**Equus caballus Mannosyl-oligosaccharide glucosidase (MOGS)**

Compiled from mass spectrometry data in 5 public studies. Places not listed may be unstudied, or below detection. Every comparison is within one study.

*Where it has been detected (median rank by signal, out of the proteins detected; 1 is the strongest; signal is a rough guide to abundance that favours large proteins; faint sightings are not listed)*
* endometrium: rank 590 of 2000 (1 study)
* myofibroblasts: rank 1600 of 3200 (1 study)
* left ventricle: rank 2000 of 4500 (1 study)
* deep digital flexor tendon: rank 2000 of 3900 (1 study)
* right ventricle: rank 2400 of 4600 (1 study)
* articular cartilage: rank 1900 of 3000 (1 study)
* right atrium: rank 2500 of 4800 (1 study)
* left atrium: rank 2500 of 4500 (1 study)
* common digital extensor tendon: rank 2300 of 3800 (1 study)
* superficial digital flexor tendon: rank 3000 of 4600 (1 study)